**Serum lipids in Chchd10 S55L mutant female mice on a high-fat versus control diet**

Female mice heterozygous for the Chchd10 S55L knock-in mutation develop a mitochondrial cardiomyopathy. In these hearts, energy metabolism shifts from fatty acid oxidation toward glycolysis. To counter this shift, the mutant mice were fed a high-fat diet (60% of energy from fat) or a control diet (10% fat) until about 250 days of age. Serum lipids were then profiled by reversed-phase LC-MS/MS in positive ion mode.

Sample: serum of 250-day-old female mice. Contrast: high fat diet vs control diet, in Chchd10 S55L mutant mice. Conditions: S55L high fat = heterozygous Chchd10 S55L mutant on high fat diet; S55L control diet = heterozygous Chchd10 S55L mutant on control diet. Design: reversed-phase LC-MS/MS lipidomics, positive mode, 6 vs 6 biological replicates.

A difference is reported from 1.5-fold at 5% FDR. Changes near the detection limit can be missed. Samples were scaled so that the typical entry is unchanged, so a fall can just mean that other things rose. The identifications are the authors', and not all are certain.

Of 203 compounds compared, 34 were higher and 13 lower in “S55L high fat” than in “S55L control diet”.

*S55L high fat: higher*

| Metabolite | Fold change | Replicates agreeing | q |
| --- | --- | --- | --- |
| TG 52:0 | 5.7x | 6/6 | 3e-06 |
| DG 38:6 | 4x | 6/6 | 3e-06 |
| TG 52:1 | 3.7x | 6/6 | 9e-05 |
| TG 52:2;O | 3.6x | 6/6 | 0.0001 |
| TG 50:0 | 3.4x | 6/6 | 0.0001 |
| TG 52:1;O | 3.3x | 6/6 | 0.0002 |
| PE 36:2 | 3.2x | 6/6 | 0.0001 |
| TG 52:3;O | 2.7x | 6/6 | 0.0008 |
| PE 36:1 | 2.6x | 6/6 | 0.0001 |
| PC 38:7 | 2.5x | 6/6 | 0.0001 |
| Cer 42:1;O3 | 2.4x | 6/6 | 1e-05 |
| SM 37:1;O2 | 2.3x | 6/6 | 0.0001 |
| TG 54:6 | 2.1x | 6/6 | 0.0005 |
| PE 38:4 | 1.9x | 6/6 | 0.005 |
| DG 36:4 | 1.9x | 6/6 | 0.01 |
| TG 52:5;O2 | 1.8x | 6/6 | 0.0004 |
| TG 53:1 | 1.8x | 6/6 | 0.004 |
| TG 54:4;O | 1.8x | 5/6 | 0.02 |
| TG 56:1 | 1.7x | 6/6 | 0.009 |
| SM 36:3;O2 | 1.7x | 6/6 | 0.0004 |
| SM 35:1;O2 | 1.7x | 6/6 | 0.004 |
| PE 36:3 | 1.7x | 5/6 | 0.04 |
| PC O-42:4 | 1.7x | 6/6 | 0.0004 |
| Cer 42:0;O2 | 1.7x | 6/6 | 0.002 |
| SM 34:0;O2 | 1.7x | 6/6 | 0.001 |
| SM 36:0;O2 | 1.6x | 5/6 | 0.04 |
| PC O-36:4 | 1.6x | 6/6 | 0.001 |
| PE 34:2 | 1.6x | 5/6 | 0.03 |
| SM 39:1;2O | 1.6x | 6/6 | 0.005 |
| PC O-40:8 | 1.5x | 6/6 | 0.003 |
| TG 44:3 | 1.5x | 5/6 | 0.04 |
| PE P-36:4 | 1.5x | 6/6 | 0.02 |
| PC 35:4 | 1.5x | 6/6 | 0.003 |
| PC O-34:3 | 1.5x | 6/6 | 0.003 |

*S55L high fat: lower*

| Metabolite | Fold change | Replicates agreeing | q |
| --- | --- | --- | --- |
| CE 20:5 | 3x | 6/6 | 1e-05 |
| PC 41:7 | 2.9x | 5/5 | 3e-06 |
| LPC 14:0 | 2.7x | 6/6 | 3e-06 |
| TG 56:3 | 2.3x | 6/6 | 0.002 |
| LPC 18:1 | 2.3x | 6/6 | 6e-05 |
| PC 44:12 | 2.2x | 6/6 | 0.002 |
| PC 32:1 | 2.2x | 6/6 | 0.0003 |
| PC 42:9 | 2.1x | 6/6 | 0.002 |
| PI 34:1 | 2.1x | 6/6 | 6e-05 |
| CE 22:5 | 2x | 6/6 | 0.0002 |
| LPC 20:1 | 2x | 6/6 | 0.0003 |
| TG 54:3 | 2x | 6/6 | 0.002 |
| PC 36:6 | 2x | 6/6 | 0.0007 |

The high-fat diet raises saturated and oxidized triacylglycerols (TG 52:0, TG 50:0, TG 52:1;O, TG 52:2;O), along with several sphingomyelins, ceramides and phosphatidylethanolamines. Cholesteryl esters of the n-3 fatty acids 20:5 and 22:5 fall, as do several lysophosphatidylcholines (14:0, 18:1, 20:1). Wild-type mice on the same diet shift in a similar direction, though less strongly.